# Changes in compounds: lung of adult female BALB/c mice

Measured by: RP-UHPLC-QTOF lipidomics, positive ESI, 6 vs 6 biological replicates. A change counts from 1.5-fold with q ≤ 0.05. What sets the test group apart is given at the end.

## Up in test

| compound | factor |
| --- | --- |
| PC O-36:3 | 6.1× |
| PI 20:4_18:1 | 2.9× |
| PI 18:1_20:4 | 2.9× |
| PI 22:5_16:0 | 2.5× |
| PI 16:0_22:5 | 2.5× |
| PI 16:0_20:4 | 2.5× |
| HexCer 18:1;O2/16:0 | 2.5× |
| PI 18:0_18:2 | 2.3× |
| CAR 4:0 | 2.2× |
| LPC 22:5 | 2.2× |
| PI 18:0_22:5 | 2.2× |
| PC O-34:2 | 2.2× |
| CAR 6:0 | 2.1× |
| PG 20:4_20:4 | 2.1× |
| PI 18:0_20:4 | 2× |
| CAR 20:4 | 2× |
| PI 16:0_22:6 | 2× |
| PC 18:2_14:0 | 2× |
| FA 13:0 | 1.9× |
| FA 14:0 | 1.9× |
| PE O-18:2_18:2 | 1.9× |
| Cer 18:0;O2/16:0 | 1.8× |
| CAR 12:0 | 1.8× |
| LPC 20:5 | 1.8× |
| LPC 16:1 | 1.8× |
| PC O-36:4 | 1.8× |
| PI 18:0_22:6 | 1.8× |
| FA 15:0 | 1.8× |
| PG 20:4_22:6 | 1.7× |
| MG 18:1 | 1.7× |
| PC O-32:0 | 1.7× |
| MG 20:3 | 1.7× |
| PC O-40:7 | 1.7× |
| CAR 16:1 | 1.6× |
| LPE O-16:1 or LPE P-16:0 | 1.6× |
| PC 36:5 | 1.6× |
| CAR 14:1 | 1.6× |
| MG 22:3 | 1.6× |
| CAR 18:1 | 1.6× |
| BMP 20:4_22:6 | 1.6× |
| LPC 14:0 | 1.6× |
| CAR 14:0 | 1.6× |
| MG 18:2 | 1.6× |
| CAR 16:0 | 1.6× |
| MG 20:2 | 1.6× |
| LPE 22:6 | 1.5× |
| PC O-18:1_16:0 | 1.5× |
| LPC 20:4 | 1.5× |
| PC 34:3 | 1.5× |
| LPC 22:6 | 1.5× |
| PE 32:0 | 1.5× |

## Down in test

| name | factor |
| --- | --- |
| DG 18:0_20:4 | 1.9× |
| DG 18:2_18:2 | 1.8× |
| DG 16:0_22:6 | 1.7× |
| DG 18:1_18:3 | 1.7× |
| DG 18:0_20:3 | 1.7× |
| DG 18:1_20:4 | 1.7× |
| DG 16:0_22:5 | 1.7× |
| DG 16:0_20:4 | 1.6× |
| DG 20:4_20:4 | 1.6× |
| DG 18:2_22:6 | 1.6× |
| DG 16:0_20:3 | 1.6× |
| DG 18:1_18:2 | 1.6× |
| DG 18:0_22:6 | 1.6× |
| DG 17:0_20:4 | 1.5× |
| DG 20:1_20:4 | 1.5× |
| DG 18:0_22:5 | 1.5× |
| DG 18:2_18:3 | 1.5× |

The comparison: 4 weeks after Mycobacterium tuberculosis infection vs uninfected. Female BALB/c mice were infected by aerosol with a low dose of Mycobacterium tuberculosis H37Rv. Their whole lungs were compared with those of uninfected mice four weeks later, when T-cell immunity and early granulomas develop. Lipids were extracted with methanol and methyl tert-butyl ether and measured by reversed-phase LC-QTOF mass spectrometry in positive ion mode.

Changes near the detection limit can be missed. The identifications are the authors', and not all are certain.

Phosphatidylinositols with arachidonate, docosapentaenoate or docosahexaenoate chains rise roughly 1.8- to 2.9-fold, together with short- and medium-chain acylcarnitines (CAR 4:0, 6:0, 12:0). Diacylglycerols with polyunsaturated chains fall by about 1.5- to 2-fold. Infected lung contains infiltrating immune cells, so shifts in cell composition contribute alongside metabolic changes within cells.